# Bacillus subtilis gpsA, Glycerol-3-phosphate dehydrogenase [NAD(P)+]

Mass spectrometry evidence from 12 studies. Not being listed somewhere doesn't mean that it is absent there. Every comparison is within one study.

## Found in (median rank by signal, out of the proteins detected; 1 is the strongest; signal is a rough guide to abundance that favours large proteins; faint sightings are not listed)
pellicle biofilm — #360 of 2500 (1 study)
spores — #350 of 1500 (2 studies, 190 to 510)
cultured cells — #430 of 1700 (8 studies, middle half 280 to 550)
spores and germinating cells — #470 of 1500 (1 study)